# Bos taurus AGO1 (Protein argonaute-1)

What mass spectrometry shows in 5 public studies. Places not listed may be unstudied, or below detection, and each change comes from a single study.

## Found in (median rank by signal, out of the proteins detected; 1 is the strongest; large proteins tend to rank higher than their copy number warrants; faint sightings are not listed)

• arcuate nucleus  rank 1100 of 4300 (1 study)
• kidney  rank 1900 of 5200 (1 study)
• anterior pituitary  rank 1700 of 3800 (1 study)
• submandibular gland  rank 1600 of 3100 (1 study)

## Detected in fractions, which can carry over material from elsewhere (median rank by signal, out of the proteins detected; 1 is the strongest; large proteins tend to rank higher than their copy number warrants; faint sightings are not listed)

• rod outer segments, membranes  rank 700 of 2900 (1 study)